**Gemcitabine-plus-cisplatin-resistant versus parental human 5637 bladder cancer cells: proteome changes**

5637 is a human bladder carcinoma cell line. A derivative resistant to the standard combination of gemcitabine and cisplatin was compared with the drug-sensitive parent, both grown without drugs before harvest. Gemcitabine inhibits ribonucleotide reductase and DNA synthesis, and cisplatin crosslinks DNA.

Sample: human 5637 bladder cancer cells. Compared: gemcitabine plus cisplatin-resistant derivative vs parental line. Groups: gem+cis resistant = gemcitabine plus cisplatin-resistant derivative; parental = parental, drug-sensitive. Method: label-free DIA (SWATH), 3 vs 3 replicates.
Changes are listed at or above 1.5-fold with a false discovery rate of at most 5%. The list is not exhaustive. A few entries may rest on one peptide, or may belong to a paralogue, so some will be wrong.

Of 2083 proteins tested, 4 were higher and 1 lower in “gem+cis resistant” than in “parental”.

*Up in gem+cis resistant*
* Vimentin (VIM) [P08670] | 28-fold, 3/3 agree
* Plasminogen activator inhibitor 2 (SERPINB2) [P05120] | 24-fold, 3/3 agree
* Ribonucleoside-diphosphate reductase large subunit (RRM1) [P23921] | 22-fold, 3/3 agree
* Galectin-1 (LGALS1) [P09382] | 8.7-fold, 3/3 agree

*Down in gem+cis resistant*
* Creatine kinase U-type, mitochondrial (CKMT1A) [P12532] | 7.4-fold, 3/3 agree

Vimentin and galectin-1 rise strongly while mitochondrial creatine kinase CKMT1A falls, suggesting a shift toward a more mesenchymal state, which is often reported in chemoresistant carcinoma cells. RRM1, the gemcitabine target, and SERPINB2 are also raised. Because the resistant line is a separately maintained population, drift or a change in cell state in culture may contribute.